# RRAS (Ras-related protein R-Ras) in Homo sapiens [P10301] (entries 1 to 292 of 877)

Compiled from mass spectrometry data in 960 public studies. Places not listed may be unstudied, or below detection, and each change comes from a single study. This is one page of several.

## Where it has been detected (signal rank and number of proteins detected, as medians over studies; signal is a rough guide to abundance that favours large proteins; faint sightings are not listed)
lung microvascular endothelial cells  rank 83 of 4600 (1 study)
temporal artery  rank 130 of 4200 (1 study)
occipital artery  rank 160 of 4200 (1 study)
thoracic aorta  rank 200 of 6800 (1 study)
infrarenal aorta  rank 160 of 2300 (1 study)
colon submucosa/wall  rank 200 of 3000 (1 study)
femoral artery  rank 240 of 3600 (1 study)
glomerulus  rank 200 of 1800 (5 studies, 190 to 260)
glomeruli  rank 200 of 1600 (3 studies, 180 to 230)
carotid atherosclerotic plaque  rank 280 of 3000 (2 studies, 230 to 320)
visceral adipose tissue  rank 240 of 2300 (3 studies, 190 to 530)
brown adipocytes  rank 320 of 3100 (1 study)
appendix  rank 270 of 2000 (1 study)
interventricular septum  rank 440 of 5400 (1 study)
urinary bladder  rank 440 of 4600 (1 study)
HBLAK cells  rank 330 of 2400 (1 study)
trigeminal ganglion  rank 320 of 2300 (1 study)
gingival epithelial cells  rank 230 of 1100 (1 study)
cerebral arteries  rank 160 of 430 (1 study)
subcutaneous adipose tissue  rank 430 of 3100 (4 studies, 240 to 490)
hepatic stellate cells  rank 650 of 6400 (1 study)
meninges  rank 440 of 2800 (2 studies, 380 to 500)
seminal vesicle  rank 360 of 1800 (1 study)
proximal tubular epithelial cells  rank 680 of 6400 (1 study)
SK-HEP-1 cells  rank 550 of 3600 (1 study)
cardiac fibroblasts  rank 510 of 3200 (2 studies, 440 to 590)
MRC-5 cells (Homo sapiens with Simian adenovirus Y25 with Severe acute respiratory syndrome coronavirus 2)  rank 700 of 5900 (1 study)
adipocytes  rank 560 of 3700 (2 studies, 200 to 930)
epiretinal membrane  rank 320 of 1200 (1 study)
inner limiting membrane  rank 240 of 670 (1 study)
astrocytes (Homo sapiens with Human immunodeficiency virus 1 with Severe acute respiratory syndrome coronavirus 2)  rank 720 of 5600 (1 study)
breast  rank 490 of 2600 (5 studies, 360 to 1100)
bone marrow mesenchymal stromal cells  rank 670 of 4800 (2 studies, 420 to 930)
rectal cancer  rank 620 of 4000 (1 study)
limbal epithelial stem cells  rank 640 of 4100 (1 study)
gastric tumor stroma  rank 400 of 1500 (1 study)
osteoblasts  rank 850 of 7100 (1 study)
skull bone marrow  rank 670 of 4300 (1 study)
BT40 cells  rank 700 of 4600 (1 study)
MRC-5 cells  rank 610 of 3500 (3 studies, 420 to 2000)
meningioma  rank 480 of 2100 (1 study)
intracranial artery  rank 210 of 420 (1 study)
valve interstitial cells  rank 910 of 7600 (1 study)
olfactory mucosa  rank 610 of 3300 (1 study)
CuFi-5 cells  rank 640 of 3700 (1 study)
peripheral nerve  rank 230 of 450 (1 study)
dermal fibroblasts  rank 790 of 5300 (10 studies, middle half 710 to 1400)
articular chondrocytes  rank 690 of 4000 (2 studies, 370 to 1000)
astrocytes (Homo sapiens with Severe acute respiratory syndrome coronavirus 2)  rank 820 of 5600 (1 study)
dermis  rank 520 of 2300 (3 studies, 490 to 720)
HFE145 cells  rank 540 of 2400 (1 study)
OV231 cells  rank 940 of 7200 (1 study)
liver sinusoidal endothelial cells  rank 920 of 6800 (1 study)
mitral valve  rank 490 of 1900 (2 studies, 370 to 610)
iPSC-derived astrocytes  rank 930 of 6800 (3 studies, 210 to 2100)
bone marrow stromal stem cells  rank 690 of 3700 (1 study)
iris  rank 600 of 2800 (1 study)
muscle-tendon tissue  rank 630 of 3000 (1 study)
HUVEC  rank 900 of 6000 (7 studies, 550 to 2000)
LX-2 cells  rank 990 of 7300 (2 studies, 490 to 1500)
HFF-1 cells  rank 800 of 4700 (4 studies, 520 to 1300)
semen  rank 490 of 1800 (1 study)
adipose-derived stem cells  rank 650 of 3100 (1 study)
iPSC-derived endothelial cells  rank 960 of 6700 (1 study)
HFFF2 cells  rank 980 of 6700 (1 study)
aortic valve  rank 750 of 3800 (1 study)
coronary artery smooth muscle cells  rank 730 of 3600 (2 studies, 650 to 820)
vestibular schwannoma  rank 290 of 530 (1 study)
blood outgrowth endothelial cells  rank 1100 of 8300 (1 study)
vertebra bone marrow  rank 940 of 5400 (1 study)
platelets  rank 760 of 3500 (5 studies, 610 to 1100)
colon  rank 850 of 4300 (9 studies, middle half 590 to 1000)
intestinal organoid monolayers (Homo sapiens with microbial community)  rank 1000 of 6300 (1 study)
uterosacral ligament  rank 380 of 870 (1 study)
keratinocytes  rank 830 of 4100 (6 studies, 580 to 2300)
Tig120 fibroblasts  rank 770 of 3500 (1 study)
amnion  rank 600 of 2100 (1 study)
fibroblastic foci  rank 690 of 2700 (1 study)
left ventricle myocardium  rank 700 of 2700 (2 studies, 580 to 820)
left atrial appendage  rank 630 of 2200 (1 study)
bronchial epithelial cells (Homo sapiens with Severe acute respiratory syndrome-related coronavirus)  rank 990 of 5400 (1 study)
adrenal medulla  rank 660 of 2400 (1 study)
bronchial epithelial cells (Homo sapiens with Severe acute respiratory syndrome coronavirus 2)  rank 990 of 5400 (1 study)
skin fibroblasts  rank 900 of 4400 (7 studies, 410 to 1600)
heart  rank 810 of 3500 (4 studies, 440 to 1100)
thyroid gland  rank 860 of 4000 (3 studies, 750 to 1600)
lung  rank 780 of 3200 (8 studies, middle half 530 to 1300)
left ventricle  rank 940 of 4700 (4 studies, 690 to 1100)
lung alveoli  rank 570 of 1700 (1 study)
left atrium  rank 1000 of 5300 (1 study)
right atrial appendage  rank 880 of 3900 (1 study)
prostate  rank 710 of 2500 (5 studies, 260 to 1100)
PEO1 cells  rank 1100 of 6300 (1 study)
pancreatic stroma  rank 1000 of 5300 (1 study)
placenta barrier model  rank 1200 of 7000 (1 study)
right ventricle myocardium  rank 730 of 2600 (1 study)
seminal plasma  rank 400 of 780 (1 study)
BEAS-2B cells  rank 1000 of 5100 (2 studies, 660 to 1400)
pelvis bone marrow  rank 1100 of 5500 (1 study)
adrenal gland  rank 1200 of 6300 (3 studies, 700 to 1900)
kidney tubular epithelial cells  rank 1400 of 9200 (1 study)
coronary artery  rank 430 of 880 (1 study)
jejunal enteroids  rank 1200 of 6700 (1 study)
myoblasts (Homo sapiens with Zika virus)  rank 840 of 3300 (1 study)
pancreatic tumor stroma  rank 640 of 1900 (1 study)
HMEC-1 cells  rank 860 of 3300 (1 study)
heart left ventricle  rank 940 of 4000 (4 studies, 780 to 1900)
anus  rank 760 of 2600 (1 study)
astrocytes  rank 1000 of 4800 (2 studies, 620 to 1400)
placenta  rank 680 of 2000 (2 studies, 450 to 910)
ovary  rank 920 of 3600 (2 studies, 540 to 1300)
pancreatic ductal adenocarcinoma xenograft (Homo sapiens with Mus musculus)  rank 820 of 2800 (1 study)
liver metastasis  rank 1300 of 7000 (1 study)
HFF-1 cells (Homo sapiens with Human betaherpesvirus 5)  rank 1100 of 5100 (1 study)
aortic smooth muscle cells  rank 1100 of 5300 (1 study)
mammary gland  rank 480 of 950 (1 study)
fibroblasts  rank 1200 of 5700 (6 studies, 810 to 1800)
foreskin fibroblasts  rank 860 of 3000 (3 studies, 560 to 880)
myotubes  rank 800 of 2500 (3 studies, 790 to 1200)
thrombus  rank 760 of 2300 (1 study)
hTERT-BJ-5ta fibroblasts  rank 760 of 2300 (1 study)
A549 cells (Homo sapiens with Simian adenovirus Y25 with Severe acute respiratory syndrome coronavirus 2)  rank 1300 of 6400 (1 study)
3D bone model  rank 920 of 3300 (1 study)
A549 cells (Homo sapiens with Human adenovirus C serotype 5)  rank 1200 of 5600 (1 study)
cardiac endothelial cells  rank 1500 of 8400 (1 study)
cholangiocytes  rank 1400 of 7500 (1 study)
liver endothelial cells  rank 1500 of 8400 (1 study)
bone marrow stromal cells  rank 880 of 2800 (2 studies, 490 to 1300)
synovial fibroblasts  rank 1100 of 4100 (2 studies, 670 to 1400)
sural nerve  rank 500 of 920 (1 study)
endothelial colony forming cells  rank 1500 of 8300 (1 study)
paraganglioma  rank 980 of 3500 (1 study)
bronchial epithelial cells  rank 1000 of 3700 (3 studies, 700 to 2100)
RCC4 cells  rank 1300 of 6300 (1 study)
bone marrow mesenchymal stem cells  rank 1100 of 4000 (3 studies, 990 to 2100)
iPSC-derived skeletal muscle cells  rank 580 of 1200 (1 study)
endothelial cells  rank 1100 of 4300 (1 study)
blood platelets  rank 870 of 2600 (4 studies, 720 to 1100)
myospheres  rank 860 of 2500 (1 study)
KGN cells  rank 1100 of 4100 (3 studies, 880 to 1200)
N/TERT-1 keratinocytes  rank 1400 of 6900 (1 study)
fibroblasts (Homo sapiens with Human betaherpesvirus 5)  rank 1500 of 6900 (1 study)
adipose tissue mast cells  rank 970 of 3000 (1 study)
epidermal keratinocytes  rank 1000 of 3400 (2 studies, 600 to 1500)
exocrine pancreas parenchyma  rank 890 of 2500 (1 study)
right atrium  rank 1300 of 5200 (2 studies, 1100 to 1500)
bile duct  rank 1200 of 4600 (1 study)
carotid artery  rank 830 of 2200 (1 study)
skin organoid epidermis  rank 1500 of 7100 (1 study)
neuroblastoma cells  rank 510 of 800 (1 study)
OECM-1 cells  rank 1500 of 6700 (1 study)
IMR-90 cells  rank 1600 of 7500 (1 study)
esophagus  rank 1400 of 5800 (3 studies, 1100 to 2900)
melanoma  rank 1400 of 6100 (2 studies, 1100 to 1700)
skin mast cells  rank 980 of 2900 (1 study)
skeletal muscle myotubes  rank 1100 of 3400 (2 studies, 850 to 1300)
ARPE-19 cells  rank 1500 of 6600 (2 studies, 1300 to 1600)
AC16 cells  rank 1500 of 6500 (2 studies, 950 to 2000)
skin  rank 1100 of 3400 (9 studies, middle half 890 to 1300)
alveolar type 2 epithelial cells  rank 930 of 2600 (1 study)
pericytes  rank 1500 of 6500 (1 study)
pancreatic cancer cells  rank 1500 of 6300 (3 studies, 1200 to 2300)
jejunal mucosa  rank 1500 of 6400 (1 study)
A549 cells  rank 1500 of 6200 (29 studies, middle half 1200 to 2000)
lung tumor  rank 1300 of 4700 (5 studies, 1300 to 1700)
intracellular in epithelial cells (Pseudomonas aeruginosa with Homo sapiens)  rank 1200 of 4200 (1 study)
brain endothelial cells  rank 1700 of 8500 (1 study)
teratoma  rank 1100 of 3400 (1 study)
lung endothelial cells  rank 1700 of 8500 (1 study)
kidney  rank 1100 of 3200 (7 studies, 560 to 1500)
kidney organoids  rank 1200 of 4200 (1 study)
myoblasts  rank 980 of 2700 (2 studies, 850 to 1100)
cardiac microtissue  rank 1100 of 3300 (1 study)
placental villi (Homo sapiens with Zika virus)  rank 1100 of 3200 (1 study)
pleura  rank 1400 of 5500 (1 study)
metastatic pancreatic ductal adenocarcinoma tumor  rank 1600 of 7000 (1 study)
dental pulp stem cells  rank 1300 of 4400 (1 study)
bone marrow mesenchymal progenitor cells  rank 1100 of 3500 (1 study)
placental villi  rank 1100 of 3200 (1 study)
A549 cells (Homo sapiens with Influenza A virus)  rank 1600 of 7100 (4 studies, 1100 to 1900)
H1299 cells  rank 1600 of 7300 (3 studies, 1200 to 2500)
white matter  rank 960 of 2500 (4 studies, 580 to 4600)
cytotrophoblast progenitor cells  rank 1000 of 2900 (1 study)
gingival fibroblasts (Homo sapiens with Human alphaherpesvirus 1)  rank 1400 of 5200 (1 study)
umbilical vein endothelial cells  rank 1200 of 4100 (6 studies, 560 to 1800)
cultured adipocytes  rank 1500 of 6000 (1 study)
trophectoderm stem cells  rank 1100 of 3000 (1 study)
OVCAR-8 cells  rank 1500 of 6000 (1 study)
colon goblet cells  rank 1600 of 6800 (1 study)
PC-3 and PC-3M cells  rank 1000 of 2600 (1 study)
craniopharyngioma  rank 1200 of 3600 (1 study)
intermediate monocytes  rank 1300 of 4100 (1 study)
colon mucosa  rank 1200 of 3700 (4 studies, 840 to 1800)
DKFZ-BT40 cells  rank 1500 of 5600 (1 study)
kidney endothelial cells  rank 1800 of 8500 (1 study)
cancer-associated fibroblasts  rank 1600 of 6700 (2 studies, 1100 to 2200)
U-87 MG cells  rank 1400 of 5200 (4 studies, 920 to 2500)
HSMM-C3 cells  rank 1300 of 4100 (1 study)
olfactory neuroepithelial cells  rank 1100 of 2900 (1 study)
Ewing sarcoma cells  rank 1800 of 7300 (1 study)
NCH82 cells  rank 1100 of 2600 (1 study)
LNCaP AI cells  rank 1700 of 6700 (1 study)
alveoli  rank 780 of 1400 (1 study)
meibomian gland carcinoma cells  rank 1300 of 3800 (1 study)
thyroid  rank 950 of 2100 (2 studies, 890 to 1000)
GAMG cells  rank 1800 of 7000 (2 studies, 1300 to 2200)
lentoid bodies  rank 2000 of 8700 (1 study)
NCI-H2030 cells  rank 1600 of 5600 (2 studies)
JHOC-5 cells  rank 1700 of 6900 (2 studies, 1300 to 2200)
TIG-3 cells  rank 1700 of 6700 (1 study)
coronary artery endothelial cells  rank 1200 of 3100 (3 studies, 740 to 1600)
substantia nigra  rank 1500 of 5200 (1 study)
MCF10A cells  rank 1800 of 7200 (5 studies, 1200 to 4900)
enteroids  rank 1700 of 6300 (1 study)
AGS cells  rank 1600 of 5300 (3 studies, 1300 to 2200)
jejunal enterocytes  rank 1700 of 6200 (1 study)
DU145 cells  rank 1700 of 6200 (2 studies, 1400 to 2000)
hCMEC/D3 cells  rank 1600 of 5500 (2 studies, 450 to 2800)
pancreatic tumor epithelium  rank 1200 of 3200 (1 study)
RPE1 cells  rank 1500 of 5100 (2 studies, 1300 to 1800)
myocardium  rank 1200 of 2800 (1 study)
OE19 cells  rank 1200 of 3200 (1 study)
OV81.2 cells  rank 1900 of 7200 (1 study)
A549 cells (Homo sapiens with Influenza B virus)  rank 1600 of 5300 (1 study)
aortic endothelial cells  rank 1700 of 6100 (2 studies, 1600 to 1900)
H460 cells  rank 1800 of 6500 (1 study)
NCI-H838 cells  rank 1200 of 3100 (1 study)
dermal lymphatic endothelial cells  rank 1500 of 4600 (1 study)
microglia  rank 1900 of 7200 (1 study)
skeletal muscle  rank 1200 of 2800 (10 studies, middle half 960 to 1600)
fibroblasts (Homo sapiens with Murine respirovirus)  rank 1900 of 7300 (1 study)
Calu-3 cells (Homo sapiens with Severe acute respiratory syndrome coronavirus 2)  rank 1900 of 7400 (4 studies, 1500 to 2600)
synovial membrane  rank 1900 of 7000 (1 study)
1BR3-hTERT cells  rank 1900 of 7400 (1 study)
A549-ACE2 cells (Homo sapiens with Severe acute respiratory syndrome coronavirus 2)  rank 1800 of 6000 (2 studies, 1400 to 2100)
pancreas  rank 1500 of 4500 (5 studies, 1300 to 1600)
sonicate fluid  rank 1200 of 2700 (1 study)
low-grade serous ovarian carcinoma cell lines  rank 1700 of 5500 (1 study)
PC-3 cells  rank 1800 of 5800 (10 studies, middle half 1300 to 1900)
monocyte-derived macrophages  rank 1600 of 5000 (8 studies, middle half 1100 to 2200)
HCC1937 cells  rank 1500 of 4100 (1 study)
T47D cells  rank 1400 of 3800 (7 studies, 1200 to 2800)
pericytes (Homo sapiens with Human immunodeficiency virus 1 with Severe acute respiratory syndrome coronavirus 2)  rank 1900 of 6500 (1 study)
U2OS cells  rank 1900 of 6500 (14 studies, middle half 1700 to 2500)
mature scar  rank 880 of 1400 (1 study)
A549-ACE2 cells  rank 1800 of 6000 (2 studies, 1500 to 2100)
T24 cells  rank 2100 of 7700 (2 studies, 1700 to 2400)
H441 cells  rank 2000 of 7600 (3 studies, 1200 to 2200)
pancreatic tumor  rank 1700 of 5100 (4 studies, 810 to 2200)
HT-29 cells  rank 2000 of 7500 (5 studies, 1500 to 4200)
brain microvascular endothelial cells  rank 1700 of 4900 (5 studies, 1600 to 2000)
temporal cortex  rank 1600 of 4800 (2 studies, 1400 to 1900)
exocrine pancreas  rank 1800 of 5800 (2 studies, 1300 to 2400)
kidney tubulointerstitium  rank 2000 of 6800 (1 study)
SaOS-2 cells  rank 1700 of 5400 (2 studies, 1400 to 2100)
colorectal tumor  rank 1500 of 4000 (5 studies, 1000 to 3000)
Calu-3 cells  rank 2100 of 7400 (2 studies, 1700 to 2400)
amniotic fluid cells  rank 1200 of 2700 (1 study)
lung adenocarcinoma cells  rank 2000 of 7100 (2 studies, 2000 to 2100)
NUGC-4 cells  rank 1200 of 2300 (1 study)
DKFZ-BT66 cells  rank 1800 of 5700 (1 study)
pancreatic neuroendocrine neoplasm  rank 2000 of 7000 (1 study)
glioblastoma cells  rank 2000 of 6800 (4 studies, 1300 to 4600)
skin tumor  rank 2000 of 6500 (1 study)
peripheral blood mononuclear cells  rank 1900 of 6300 (3 studies, 1700 to 3600)
high-grade glioma  rank 1700 of 4600 (1 study)
outer annulus fibrosus  rank 960 of 1500 (1 study)
epidermis  rank 1200 of 2400 (2 studies, 940 to 1500)
PNT1A cells  rank 1800 of 5300 (1 study)
kidney cortex  rank 1700 of 4600 (2 studies, 1500 to 1900)
liver  rank 1700 of 4900 (15 studies, middle half 1500 to 2300)
glioblastoma stem cells  rank 1300 of 2900 (2 studies, 890 to 1800)
Hs 578T cells  rank 1900 of 5600 (2 studies, 540 to 3200)
A549-hACE2 cells  rank 2000 of 6700 (1 study)
breast tumor  rank 1600 of 4400 (6 studies, 1200 to 3100)
duodenum  rank 960 of 1500 (1 study)
A549-hACE2 cells (Homo sapiens with Severe acute respiratory syndrome coronavirus 2)  rank 2000 of 6700 (1 study)
iPSC-derived macrophages  rank 1700 of 4500 (4 studies, 1300 to 1900)
mesenchymal stem cells  rank 1700 of 4800 (4 studies, 380 to 2600)
podocytes  rank 1300 of 2700 (2 studies, 870 to 1700)
HFF-1 cells (Homo sapiens with Monkeypox virus)  rank 1400 of 3000 (1 study)
macrophages  rank 1500 of 3600 (2 studies, 1300 to 1700)
MDA-MB-231 cells  rank 1700 of 4700 (30 studies, middle half 1400 to 2600)
KURAMOCHI cells  rank 1800 of 5100 (1 study)
iPSC-derived cardiomyocytes  rank 1700 of 4600 (6 studies, 1100 to 5100)
pericytes (Homo sapiens with Severe acute respiratory syndrome coronavirus 2)  rank 2100 of 6500 (1 study)
HFFF-TERT fibroblasts (Homo sapiens with Vaccinia virus)  rank 2100 of 6900 (2 studies, 1900 to 2400)
HCCLM3 cells  rank 2000 of 5800 (1 study)
sperm  rank 1800 of 5000 (5 studies, 980 to 3700)
RPTEC/TERT1 cells  rank 1500 of 3300 (2 studies, 1200 to 1800)
ABC-1 cells  rank 1500 of 3300 (1 study)
gastric tumor tissue immune cells  rank 1000 of 1600 (1 study)